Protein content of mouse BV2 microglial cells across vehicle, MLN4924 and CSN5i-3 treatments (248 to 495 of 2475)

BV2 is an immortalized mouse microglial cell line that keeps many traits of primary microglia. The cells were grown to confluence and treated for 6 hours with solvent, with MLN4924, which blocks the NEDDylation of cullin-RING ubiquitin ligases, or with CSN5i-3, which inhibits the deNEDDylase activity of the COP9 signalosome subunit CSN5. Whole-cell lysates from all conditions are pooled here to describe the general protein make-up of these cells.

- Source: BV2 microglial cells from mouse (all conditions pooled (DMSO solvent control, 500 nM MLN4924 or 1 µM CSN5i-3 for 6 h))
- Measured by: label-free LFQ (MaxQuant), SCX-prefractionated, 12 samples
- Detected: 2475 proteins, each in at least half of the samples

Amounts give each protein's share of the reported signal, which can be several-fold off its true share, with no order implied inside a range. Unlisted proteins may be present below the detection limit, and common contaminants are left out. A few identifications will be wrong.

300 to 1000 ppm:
Alanine--tRNA ligase, cytoplasmic (Aars1); 3-ketoacyl-CoA thiolase A, peroxisomal (Acaa1a/Acaa1b); Acetyl-CoA acetyltransferase, mitochondrial (Acat1); ATP-citrate synthase (Acly); Alpha-actinin-4 (Actn4); Actin-related protein 2 (Actr2); Actin-related protein 3 (Actr3); Aminoacylase-1 (Acy1); Alcohol dehydrogenase class-3 (Adh5); Adenylosuccinate lyase (Adsl); Aldo-keto reductase family 1 member B1 (Akr1b1); Delta-1-pyrroline-5-carboxylate synthase (Aldh18a1); Fructose-bisphosphate aldolase C (Aldoc); Acidic leucine-rich nuclear phosphoprotein 32 family member B (Anp32b); Aminopeptidase N (Anpep).
Annexin A3 (Anxa3); AP-2 complex subunit beta (Ap2b1); Apolipoprotein E (Apoe); Adenine phosphoribosyltransferase (Aprt); Rho GDP-dissociation inhibitor 1 (Arhgdia); ADP-ribosylation factor-like protein 8B (Arl8b); Actin-related protein 2/3 complex subunit 1B (Arpc1b); Actin-related protein 2/3 complex subunit 2 (Arpc2); Asparagine synthetase [glutamine-hydrolyzing] (Asns); Sodium/potassium-transporting ATPase subunit alpha-1 (Atp1a1); Sarcoplasmic/endoplasmic reticulum calcium ATPase 2 (Atp2a2); ATP synthase F(1) complex subunit gamma, mitochondrial (Atp5f1c); ATP synthase F(0) complex subunit g, mitochondrial (Atp5mg); ATP synthase peripheral stalk subunit d, mitochondrial (Atp5pd); V-type proton ATPase subunit d 1 (Atp6v0d1).
V-type proton ATPase subunit C 1 (Atp6v1c1); V-type proton ATPase subunit E 1 (Atp6v1e1); V-type proton ATPase subunit G 1 (Atp6v1g1); Biliverdin reductase A (Blvra); Complement component 1 Q subcomponent-binding protein, mitochondrial (C1qbp); Calnexin (Canx); F-actin-capping protein subunit alpha-1 (Capza1); F-actin-capping protein subunit beta (Capzb); Coactosin-like protein (Cotl1); Cytochrome c oxidase subunit 5A, mitochondrial (Cox5a); Cold shock domain-containing protein E1 (Csde1); Cathepsin B (Ctsb); Cytochrome c, somatic (Cycs); ATP-dependent RNA helicase DDX1 (Ddx1); Nucleolar RNA helicase 2 (Ddx21).
ATP-dependent RNA helicase A (Dhx9); Dihydrolipoyllysine-residue acetyltransferase component of pyruvate dehydrogenase complex, mitochondrial (Dlat); Eukaryotic translation initiation factor 2 subunit 1 (Eif2s1); Eukaryotic translation initiation factor 2 subunit 2 (Eif2s2); Eukaryotic translation initiation factor 3 subunit B (Eif3b); Eukaryotic translation initiation factor 3 subunit C (Eif3c); Eukaryotic translation initiation factor 4B (Eif4b); Eukaryotic translation initiation factor 4 gamma 1 (Eif4g1); Eukaryotic translation initiation factor 6 (Eif6); Epoxide hydrolase 1 (Ephx1); Endoplasmic reticulum resident protein 29 (Erp29); Electron transfer flavoprotein subunit alpha, mitochondrial (Etfa); Phenylalanine--tRNA ligase alpha subunit (Farsa); Phenylalanine--tRNA ligase beta subunit (Farsb); Fatty acid synthase (Fasn).
Ubiquitin-like FUBI-ribosomal protein eS30 fusion protein (Fau); rRNA 2'-O-methyltransferase fibrillarin (Fbl); Farnesyl pyrophosphate synthase (Fdps); Fermitin family homolog 3 (Fermt3); Peptidyl-prolyl cis-trans isomerase FKBP1A (Fkbp1a); Peptidyl-prolyl cis-trans isomerase FKBP3 (Fkbp3); Filamin-B (Flnb); Ferritin heavy chain (Fth1); Far upstream element-binding protein 1 (Fubp1); RNA-binding protein FUS (Fus); Ras GTPase-activating protein-binding protein 1 (G3bp1); Glucose-6-phosphate 1-dehydrogenase X (G6pdx); Trifunctional purine biosynthetic protein adenosine-3 (Gart); ATPase GET3 (Get3); Glutaredoxin-3 (Glrx3).
Glutamate dehydrogenase 1, mitochondrial (Glud1); Guanine nucleotide-binding protein G(i) subunit alpha-2 (Gnai2); Progranulin (Grn); Glutathione S-transferase P 1 (Gstp1/Gstp2); Histone H1.5 (H1-5); Histone H2A.V (H2az2/H2az1); Hepatoma-derived growth factor (Hdgf); Hexokinase-2 (Hk2); High mobility group protein B1 (Hmgb1); Heme oxygenase 1 (Hmox1); Heterogeneous nuclear ribonucleoprotein A/B (Hnrnpab); Heterogeneous nuclear ribonucleoprotein D0 (Hnrnpd); Heterogeneous nuclear ribonucleoprotein F (Hnrnpf); Heterogeneous nuclear ribonucleoprotein L (Hnrnpl); 3-hydroxyacyl-CoA dehydrogenase type-2 (Hsd17b10).
Hypoxia up-regulated protein 1 (Hyou1); Isoleucine--tRNA ligase, cytoplasmic (Iars1); Isocitrate dehydrogenase [NADP] cytoplasmic (Idh1); MICOS complex subunit Mic60 (Immt); Inosine-5'-monophosphate dehydrogenase 2 (Impdh2); Importin-5 (Ipo5); Integrin beta-2 (Itgb2); Far upstream element-binding protein 2 (Khsrp); Importin subunit beta-1 (Kpnb1); Lysosome-associated membrane glycoprotein 1 (Lamp1); Leucine--tRNA ligase, cytoplasmic (Lars1); Lon protease homolog, mitochondrial (Lonp1); Prolow-density lipoprotein receptor-related protein 1 (Lrp1); Leucine-rich PPR motif-containing protein, mitochondrial (Lrpprc); Leucine-rich repeat-containing protein 59 (Lrrc59).
Core histone macro-H2A.1 (Macroh2a1); Lactadherin (Mfge8); Macrophage galactose N-acetyl-galactosamine specific lectin 2 (Mgl2); Cytochrome c oxidase subunit 2 (Mtco2); C-1-tetrahydrofolate synthase, cytoplasmic (Mthfd1); Major vault protein (Mvp); Myosin light polypeptide 6 (Myl6); Nascent polypeptide-associated complex subunit alpha (Naca); Asparagine--tRNA ligase, cytoplasmic (Nars1); RNA cytosine C(5)-methyltransferase NSUN2 (Nsun2); Nuclear pore complex protein Nup85 (Nup85); Obg-like ATPase 1 (Ola1); Succinyl-CoA:3-ketoacid coenzyme A transferase 1, mitochondrial (Oxct1); Parkinson disease protein 7 homolog (Park7); Programmed cell death 6-interacting protein (Pdcd6ip).
Pyruvate dehydrogenase E1 component subunit alpha, somatic form, mitochondrial (Pdha1); Pyruvate dehydrogenase E1 component subunit beta, mitochondrial (Pdhb); Phosphatidylethanolamine-binding protein 1 (Pebp1); Plectin (Plec); Perilipin-3 (Plin3); Peptidyl-prolyl cis-trans isomerase B (Ppib); Serine/threonine-protein phosphatase PP1-alpha catalytic subunit (Ppp1ca); E3 ubiquitin-protein ligase PPP1R11 (Ppp1r11); Serine/threonine-protein phosphatase 2A 65 kDa regulatory subunit A alpha isoform (Ppp2r1a); Thioredoxin-dependent peroxide reductase, mitochondrial (Prdx3); Prolyl endopeptidase (Prep); Proteasome subunit alpha type-1 (Psma1); Proteasome subunit alpha type-3 (Psma3); Proteasome subunit alpha type-5 (Psma5); Proteasome subunit alpha type-6 (Psma6).
Proteasome subunit alpha type-7 (Psma7); 26S proteasome regulatory subunit 4 (Psmc1); 26S proteasome regulatory subunit 7 (Psmc2); 26S proteasome regulatory subunit 6B (Psmc4); 26S proteasome regulatory subunit 8 (Psmc5); 26S proteasome non-ATPase regulatory subunit 11 (Psmd11); 26S proteasome non-ATPase regulatory subunit 2 (Psmd2); Prostaglandin E synthase 3 (Ptges3); Prothymosin alpha (Ptma); Tyrosine-protein phosphatase non-receptor type 6 (Ptpn6); Ras-related protein Rab-1A (Rab1a); Ras-related C3 botulinum toxin substrate 1 (Rac1/Rac3); Ras-related protein Rap-1A (Rap1a); RNA binding motif protein, X-linked-like-1 (Rbmxl1/Rbmx); Protein RCC2 (Rcc2).
Rho-related GTP-binding protein RhoC (Rhoc); Large ribosomal subunit protein uL11 (Rpl12); Large ribosomal subunit protein uL22 (Rpl17); Large ribosomal subunit protein eL19 (Rpl19); Large ribosomal subunit protein eL21 (Rpl21); Large ribosomal subunit protein eL22 (Rpl22); Large ribosomal subunit protein uL24 (Rpl26); Large ribosomal subunit protein eL28 (Rpl28); Large ribosomal subunit protein eL32 (Rpl32); Large ribosomal subunit protein eL33 (Rpl35a); Large ribosomal subunit protein eL36 (Rpl36); Large ribosomal subunit protein eL42 (Rpl36a); Large ribosomal subunit protein eL43 (Rpl37a); Large ribosomal subunit protein eL38 (Rpl38); Large ribosomal subunit protein uL6 (Rpl9).
Dolichyl-diphosphooligosaccharide--protein glycosyltransferase subunit 1 (Rpn1); Small ribosomal subunit protein eS21 (Rps21); Small ribosomal subunit protein eS26 (Rps26); Small ribosomal subunit protein eS27 (Rps27); Small ribosomal subunit protein eS6 (Rps6); Ribosome-binding protein 1 (Rrbp1); RNA transcription, translation and transport factor protein (RTRAF); RuvB-like 1 (Ruvbl1); RuvB-like 2 (Ruvbl2); Protein S100-A10 (S100a10); Septin-2 (Septin2); SERPINE1 mRNA-binding protein 1 (Serbp1); Serine hydroxymethyltransferase, mitochondrial (Shmt2); Solute carrier family 25 member 3 (Slc25a3); U5 small nuclear ribonucleoprotein 200 kDa helicase (Snrnp200).
Small nuclear ribonucleoprotein Sm D3 (Snrpd3); NHP2-like protein 1 (Snu13); Sorting nexin-2 (Snx2); Sorting nexin-3 (Snx3); Sorting nexin-5 (Snx5); Superoxide dismutase [Cu-Zn] (Sod1); Superoxide dismutase [Mn], mitochondrial (Sod2); Spermidine synthase (Srm); Serine/arginine-rich splicing factor 1 (Srsf1); Lupus La protein homolog (Ssb); Hsc70-interacting protein (St13); Heterogeneous nuclear ribonucleoprotein Q (Syncrip); TAR DNA-binding protein 43 (Tardbp); Mitochondrial import receptor subunit TOM34 (Tomm34); DNA topoisomerase 1 (Top1).
Tripeptidyl-peptidase 2 (Tpp2); Nucleoprotein TPR (Tpr); Translationally-controlled tumor protein (Tpt1); Transcription intermediary factor 1-beta (Trim28); Elongation factor Tu, mitochondrial (Tufm); Ubiquitin-conjugating enzyme E2 N (Ube2n); Cytochrome b-c1 complex subunit 1, mitochondrial (Uqcrc1); Ubiquitin carboxyl-terminal hydrolase 14 (Usp14); Valine--tRNA ligase (Vars1); Non-selective voltage-gated ion channel VDAC1 (Vdac1); Vacuolar protein sorting-associated protein 29 (Vps29); Vacuolar protein sorting-associated protein 35 (Vps35); von Willebrand factor A domain-containing protein 5A (Vwa5a); WD repeat-containing protein 1 (Wdr1); Xaa-Pro aminopeptidase 1 (Xpnpep1).
Tyrosine--tRNA ligase, cytoplasmic (Yars1); Y-box-binding protein 1 (Ybx1); 14-3-3 protein beta/alpha (Ywhab); 14-3-3 protein gamma (Ywhag); 14-3-3 protein eta (Ywhah); 14-3-3 protein theta (Ywhaq).

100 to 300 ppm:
ATP-binding cassette sub-family E member 1 (Abce1); Actin-related protein 2/3 complex subunit 5 (Arpc5); Barrier-to-autointegration factor (Banf1); Coronin-1B (Coro1b); DNA damage-binding protein 1 (Ddb1); Probable ATP-dependent RNA helicase DDX17 (Ddx17); Eukaryotic translation initiation factor 5 (Eif5); ELAV-like protein 1 (Elavl1); Eukaryotic peptide chain release factor subunit 1 (Etf1); Filamin-C (Flnc); Trifunctional enzyme subunit alpha, mitochondrial (Hadha); Vigilin (Hdlbp); Adenosine 5'-monophosphoramidase HINT1 (Hint1); Heat shock protein 105 kDa (Hsph1); Isocitrate dehydrogenase [NAD] subunit alpha, mitochondrial (Idh3a); Isocitrate dehydrogenase (Idh3b); Integrin alpha-M (Itgam); Non-POU domain-containing octamer-binding protein (Nono); 28S rRNA (cytosine-C(5))-methyltransferase (Nop2); 6-phosphogluconolactonase (Pgls); Pleckstrin (Plek).
Proteasome subunit alpha type-4 (Psma4); Large ribosomal subunit protein eL29 (Rpl29); Septin-7 (Septin7); Serine/arginine-rich splicing factor 6 (Srsf6); Serine/arginine-rich splicing factor 7 (Srsf7); Threonine--tRNA ligase 1, cytoplasmic (Tars1); V-type proton ATPase subunit a (Tcirg1); Splicing factor U2AF 65 kDa subunit (U2af2); Ubiquitin-conjugating enzyme E2 variant 1 (Ube2v1); Ubiquitin carboxyl-terminal hydrolase 5 (Usp5); Tryptophan--tRNA ligase, cytoplasmic (Wars1).